# Proteins in urinary extracellular vesicles from men with prostate adenocarcinoma, separated by asymmetrical flow field-flow fractionation (rows 1–396 of 793)

Urine from prostate cancer patients was processed to obtain extracellular vesicles, which were fluorescently labelled for PSMA, a membrane protein characteristic of prostate epithelium. The vesicles were then separated by size using asymmetrical flow field-flow fractionation, and the fractions carrying the particles were pooled and concentrated for proteomic analysis. Urinary vesicles come mostly from cells lining the kidney and urinary tract, with a smaller contribution from the prostate.

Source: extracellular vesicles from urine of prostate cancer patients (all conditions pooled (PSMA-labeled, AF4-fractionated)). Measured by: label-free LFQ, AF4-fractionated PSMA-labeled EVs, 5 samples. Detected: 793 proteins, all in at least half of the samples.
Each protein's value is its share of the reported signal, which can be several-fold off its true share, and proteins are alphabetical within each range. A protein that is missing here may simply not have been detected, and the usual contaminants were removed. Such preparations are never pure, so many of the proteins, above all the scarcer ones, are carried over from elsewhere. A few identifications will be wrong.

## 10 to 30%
gene,known location
ALB,secreted
UMOD,apical cell membrane and basolateral cell membrane

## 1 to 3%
gene name,known location
AMBP,secreted and endoplasmic reticulum
ANPEP,cell membrane
APOD,secreted
CD9,cell membrane and membrane
CHMP1B,cytoplasm and cytosol
EZR,apical cell membrane and cell projection
GPRC5C,cell membrane and cytoplasmic vesicle membrane
IGHA1,secreted and cell membrane
IGHM,secreted and cell membrane
IGKC,secreted and cell membrane
IST1,cytoplasmic vesicle and cytoplasm
MUC1,apical cell membrane and secreted
PIGR,cell membrane and secreted
UBA52/RPS27A/UBB/…,cytoplasm and nucleus

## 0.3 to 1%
gene,known location
ACTB,cytoplasm and cytoskeleton
ANXA11,cytoplasm and melanosome
BROX,nucleus
CD59,cell membrane and secreted
CHMP2A,late endosome membrane and nucleus
CHMP5,cytoplasm and cytosol
CUBN,apical cell membrane and cell membrane
DPEP1,apical cell membrane and cell projection
DPP4,secreted and cell membrane
ENO1,cytoplasm and cell membrane
GAPDH,cytoplasm and cytosol
GGT1/GGT3P/GGT2P,cell membrane
GNB2,cytoplasm and perinuclear region
GPRC5B,cell membrane and cytoplasmic vesicle membrane
HSPA8,cytoplasm and melanosome
IGHG1,secreted and cell membrane
IGHG2,secreted and cell membrane
IGLL5/IGLC1,secreted and cell membrane
KNG1,secreted and extracellular space
LGALS3BP,secreted and extracellular space
LRP2,apical cell membrane and endosome lumen
MME,cell membrane
MSN,cell membrane and cytoplasm
PDCD6IP,cytoplasm and cytosol
PODXL,apical cell membrane and cell projection
PROM1,apical cell membrane and cell projection
PSAP,lysosome and secreted
PTGDS,rough endoplasmic reticulum and nucleus
RAB3D,cell membrane
RHCG,cell membrane and apical cell membrane
S100A6,nucleus and cytoplasm
SDCBP,cell junction and focal adhesion
SERPINA1,secreted and endoplasmic reticulum
SLC12A1,apical cell membrane
SLC44A2,cell membrane and mitochondrion
SLC5A1,apical cell membrane
STOM,cell membrane and cytoplasm
TF,secreted
TPI1,cytoplasm
TSG101,cytoplasm and early endosome membrane
VPS28,cell membrane and late endosome membrane

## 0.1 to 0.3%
gene name,known location
ABCB1,cell membrane and apical cell membrane
AHSG,secreted
ALDOA,cytoplasm and myofibril
ANXA2/ANXA2P2,secreted and extracellular space
ANXA4,zymogen granule membrane
ANXA5,
ANXA7,
APOA1,secreted
AQP1,cell membrane
AQP2,apical cell membrane and basolateral cell membrane
ATP1A1,cell membrane and basolateral cell membrane
AZGP1,secreted
BAIAP2,cytoplasm and membrane
BASP1,cell membrane and cell projection
C3,secreted and cell surface
CALM3/CALM2/CALM1,cytoplasm and cytoskeleton
CAPN7,nucleus
CD55,cell membrane and secreted
CD63,cell membrane and lysosome
CDC42,cell membrane and cytoplasm
CFL1,nucleus and cytoplasm
CHMP2B,cytoplasm and cytosol
CHMP4B,cytoplasm and cytosol
CYSTM1,membrane
EGF,membrane
EPS8,cytoplasm and cell cortex
EPS8L2,cytoplasm and cell projection
FCGBP,secreted
GNA11,cell membrane and cytoplasm
GNAI2,cytoplasm and cytoskeleton
GNAS,cell membrane and apical cell membrane
GNB1,
GNG12,cell membrane
GPRC5A,cell membrane and cytoplasmic vesicle membrane
HBA1,
HBB,
HP,secreted
HSPA1B/HSPA1A,cytoplasm and cytoskeleton
IGLC2/IGLC3/IGLC6,secreted and cell membrane
LAMP1,lysosome and endosome membrane
LAMP2,lysosome and endosome membrane
LDHA,cytoplasm
LDHB,cytoplasm and mitochondrion
LTF,secreted and cytoplasmic granule
NAPSA,secreted
NHERF1,cytoplasm and apical cell membrane
OLFM4,secreted and extracellular space
ORM1,secreted
PEBP1,cytoplasm
PGK1,cytoplasm and cytosol
PKM,cytoplasm and nucleus
PLSCR1,cell membrane and nucleus
PPIA,cytoplasm and secreted
PRDX1,cytoplasm and melanosome
PSCA,cell membrane
RAB5C,cell membrane and early endosome membrane
RAC1/RAC3/RAC2,cell membrane and melanosome
RAP1A,cell membrane and cytoplasm
RETN,secreted
RHOA,cell membrane and cytoplasm
SERPINA5,secreted and extracellular space
SLC12A3,cell membrane and apical cell membrane
SLC2A5,apical cell membrane and cell membrane
SLC44A4,membrane and apical cell membrane
THY1,cell membrane
TMPRSS2,cell membrane and secreted
TSPAN1,cell membrane and lysosome
UPK1A,membrane
UPK2,cell membrane
VASN,membrane and secreted
VPS4A,late endosome membrane and midbody
VPS4B,late endosome membrane
VTA1,cytoplasm and endosome membrane
XPNPEP2,cell membrane
YWHAZ,cytoplasm and melanosome

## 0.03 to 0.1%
gene,known location
A2M,secreted
ACE,cell membrane and cytoplasm
AKR1B1,cytoplasm
ALDOB,cytoplasm and cytosol
AMY2A/AMY1A/AMY1C/…,secreted and extracellular space
ANXA6,cytoplasm and melanosome
APOE,secreted and extracellular space
ARF5,Golgi and cytoplasm
ARF6,cytoplasm and cytosol
ASAH1,lysosome and secreted
ATP1B1,cell membrane and apical cell membrane
ATP6V1A,cytoplasm and cytosol
BAIAP2L1,cytoplasm and cytoskeleton
BCAM,cell membrane
C11orf52,
C4B,secreted and synapse
CA2,cytoplasm and cell membrane
CA4,cell membrane
CAB39,cytoplasm
CALB1,
CAPN5,
CD14,cell membrane and secreted
CD2AP,cytoplasm and cytoskeleton
CD44,cell membrane and cell projection
CD5L,secreted and cytoplasm
CD81,cell membrane and basolateral cell membrane
CHMP1A,cytoplasm and endosome membrane
CKB,cytoplasm and cytosol
CLIC1,nucleus and cytoplasm
CLU,secreted and cytoplasm
CNDP2,cytoplasm
CNP,membrane and melanosome
CP,secreted
CPNE3,nucleus and cytoplasm
CSTB,cytoplasm and nucleus
CTSD,lysosome and melanosome
EEF1A1P5/EEF1A1,cytoplasm
EHD4,early endosome membrane and recycling endosome membrane
ENPEP,cell membrane
EPS8L1,cytoplasm
F2,secreted and extracellular space
FBP1,
FGA,secreted
FGB,secreted
FGG,secreted
FLOT2,cell membrane and membrane
FN1,secreted and extracellular space
FOLR1,cell membrane and apical cell membrane
FRK,cytoplasm and nucleus
GAA,lysosome
GDI2,cytoplasm and membrane
GNAI1,nucleus and cytoplasm
GNAI3,cytoplasm and cell membrane
GNAQ,cell membrane and Golgi
GNG5,cell membrane
GNG7,cell membrane
GPI,cytoplasm and secreted
GSN,cytoplasm and cytoskeleton
GSTA2/GSTA1/GSTA3,cytoplasm
GSTM3,cytoplasm
GSTP1,cytoplasm and mitochondrion
HPX,secreted
HRG,secreted
HSP90AB1,cytoplasm and melanosome
HSPB1,cytoplasm and nucleus
HSPG2,secreted and extracellular space
IDH1,cytoplasm and cytosol
IGKV2-29/IGKV2D-26/IGKV2D-29/…,secreted and cell membrane
IGKV3-20/IGKV3D-20,secreted and cell membrane
IQGAP1,cell membrane and nucleus
ITIH4,secreted
ITM2B,Golgi and cell membrane
JCHAIN,secreted
KIF12,cytoplasm and cytoskeleton
LGALS3,cytoplasm and nucleus
LYZ,secreted
MASP2,secreted
MDH1,cytoplasm and cytosol
MT1G,
MUC6,secreted
MVB12A,cytoplasm and nucleus
MYO1C,cytoplasm and nucleus
NAGLU,lysosome
P0DOX2,secreted and cell membrane
PDCD6,endoplasmic reticulum and cytoplasmic vesicle
PEF1,cytoplasm and endoplasmic reticulum
PFN1,cytoplasm and cytoskeleton
PGA5/PGA3/PGA4,secreted
PLG,secreted
PRDX6,cytoplasm and lysosome
PRG4,secreted
PROM2,apical cell membrane and basolateral cell membrane
PTPRJ,cell membrane and cell projection
RAB10,cytoplasmic vesicle membrane and Golgi
RAB11A/RAB11B,cell membrane and endosome membrane
RAB35,cell membrane and membrane
RAB6A/RAB6B/RAB39A,Golgi and cytoplasmic vesicle
RAB7A,cytoplasmic vesicle and phagosome membrane
RAB8A,cell membrane and Golgi
RALB,cell membrane and midbody
RDX,cell membrane and cytoplasm
RNASE1,secreted
RNASE2,lysosome and cytoplasmic granule
S100A11,cytoplasm and nucleus
S100A8,secreted and cytoplasm
S100P,nucleus and cytoplasm
SCARB2,lysosome
SERPINA3,secreted
SERPING1,secreted
SFN,cytoplasm and nucleus
SNAP23,cell membrane and synapse
SOD1,cytoplasm and nucleus
SORD,mitochondrion and cell projection
SRI,cytoplasm and sarcoplasmic reticulum membrane
SUSD2,cell membrane
TOLLIP,cytoplasm and endosome
TPP1,lysosome and melanosome
TTYH3,cell membrane
TUBA1B/TUBA1A/TUBA3D/…,cytoplasm and cytoskeleton
TXN,nucleus and cytoplasm
UEVLD,
VPS37B,late endosome membrane
VPS37D,late endosome membrane
VTN,secreted and extracellular space
WDR1,cytoplasm and cytoskeleton
YWHAB,cytoplasm and melanosome
YWHAE,nucleus and cytoplasm

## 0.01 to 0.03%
gene name,known location
ABHD14B,cytoplasm and nucleus
ACP2,lysosome
ACP3,secreted and cell membrane
ACTN4,nucleus and cytoplasm
ACY1,cytoplasm
ADH5,cytoplasm
AGT,secreted
AKR1A1,cytoplasm and cytosol
ANXA3,
APOA4,secreted
ARF1/ARF3,Golgi and synapse
ARG1,cytoplasm and cytoplasmic granule
ARHGDIA,cytoplasm
ARRDC1,cell membrane
ASS1,cytoplasm and cytosol
ATP12A,apical cell membrane
ATP6V1B1,apical cell membrane and basolateral cell membrane
ATP6V1E1,apical cell membrane and cytoplasmic vesicle
ATP6V1H,cytoplasmic vesicle and clathrin-coated vesicle membrane
BHMT,cytoplasm and cytosol
C9,secreted and target cell membrane
CAPG,nucleus and cytoplasm
CAPZB,cytoplasm and cytoskeleton
CBR1,cytoplasm
CC2D1A,cytoplasm and nucleus
CHMP3,cytoplasm and cytosol
CHMP4A,cytoplasmic vesicle membrane and late endosome membrane
CHMP6,endomembrane system and endosome membrane
CLEC3B,secreted
COL6A1,secreted and extracellular space
CPM,cell membrane
CPNE8,
CPVL,
CRB3,apical cell membrane and cell junction
CST6,secreted
CTSB,lysosome and melanosome
CYBRD1,cell membrane and apical cell membrane
DBI,endoplasmic reticulum and Golgi
DDAH1,
DEFA3/DEFA1,secreted
DSP,cell junction and desmosome
DSTN,
EHD1,recycling endosome membrane and early endosome membrane
FAM151A,membrane
FASN,cytoplasm and melanosome
FLOT1,cell membrane and endosome
GC,secreted
GGCT,
GGH,secreted and extracellular space
GM2A,lysosome
GNA13,cell membrane and melanosome
GPX4,mitochondrion and cytoplasm
GRB2,nucleus and cytoplasm
GRN,secreted and lysosome
H4C1,nucleus and chromosome
HPGD,cytoplasm
HPN,cell membrane and apical cell membrane
HRAS,cell membrane and Golgi
HSP90AA1,nucleus and cytoplasm
IGFBP7,secreted
IGHG3,secreted and cell membrane
IGHV3-7/IGHV3-21/IGHV3-48/…,secreted and cell membrane
IGHV3-73,secreted and cell membrane
IGHV3-74/IGHV3-66/IGHV3-30-3/…,secreted and cell membrane
IGHV4-38-2/IGHV4-30-4/IGHV4-61/…,secreted and cell membrane
KRT8,cytoplasm and nucleus
LMAN2,endoplasmic reticulum and Golgi
LPA,
LRG1,secreted
LYVE1,cell membrane
MAL2,cell membrane and apical cell membrane
MARCKS,cell membrane and cytoplasm
MELTF,cell membrane
MGAM,apical cell membrane
MIF,secreted and cytoplasm
MITD1,late endosome membrane and midbody
MXRA8,cell membrane and cell junction
MYH9,cytoplasm and cytoskeleton
NPHS2,cell membrane and endoplasmic reticulum
ORM2,secreted
PACSIN3,cytoplasm and cell membrane
PARK7,cell membrane and cytoplasm
PDCD10,cytoplasm and Golgi
PDZK1/PDZK1P1,membrane and cell membrane
PDZK1IP1,apical cell membrane
PGLYRP1,secreted and cytoplasmic granule
PGM1,cytoplasm
PIK3IP1,cell membrane
PLCD1,
PLPP1,cell membrane and apical cell membrane
PRDX2,cytoplasm
PRSS8,cell membrane and secreted
PTGR1,cytoplasm
PTTG1IP,membrane and cytoplasm
RAB13,cell membrane and cytoplasmic vesicle membrane
RAB1A,Golgi and endoplasmic reticulum
RAB27A,membrane and melanosome
RAB27B,membrane and late endosome
RALA,cell membrane and cleavage furrow
RAP1B/RAP1BL,cell membrane and cytoplasm
RHOF,cell membrane and cytoplasm
RRAS,cell membrane
RRAS2,cell membrane and Golgi
S100A14,cytoplasm
S100A16,nucleus and nucleolus
S100A9,secreted and cytoplasm
SARG,cytoplasm
SELENBP1,nucleus and cytoplasm
SERPINC1,secreted and extracellular space
SLC15A2,apical cell membrane and cytoplasmic vesicle
SLC35F6,mitochondrion and lysosome
SLC36A2,cell membrane and endoplasmic reticulum
SLC3A2,apical cell membrane and cell membrane
SLC5A12,apical cell membrane
SLK,cytoplasm
SNX18,endomembrane system and endosome membrane
SRC,cell membrane and mitochondrion
STEAP4,cell membrane and Golgi
STK24,cytoplasm and nucleus
STX3,apical cell membrane and nucleus
STXBP2,
TAOK1,cytoplasm
TGM4,
TM7SF3,cell membrane
TMBIM1,membrane and lysosome
TMSB4X,cytoplasm and cytoskeleton
TSPAN3,membrane
TSPAN6,membrane
TUBB4B/TUBB4A,cytoplasm and cytoskeleton
UBE2NL,
VAT1,cytoplasm and mitochondrion
VPS25,cytoplasm and endosome membrane
VPS36,cytoplasm and endosome
VPS37C,late endosome membrane
WFDC2,secreted
YWHAG,cytoplasm and cytosol
YWHAQ,cytoplasm

Vesicle biogenesis machinery ranks high, including ESCRT-III components (CHMP1B, CHMP2A, IST1), VPS28, ALIX (PDCD6IP), syntenin-1 and the tetraspanin CD9. Kidney tubule proteins such as uromodulin, the NKCC2 cotransporter SLC12A1, podocalyxin and dipeptidase 1 reflect the renal origin of most urinary vesicles, while the prostate-associated protease TMPRSS2 is also detected. Albumin and immunoglobulins are abundant plasma-derived proteins that co-isolate with vesicles from urine.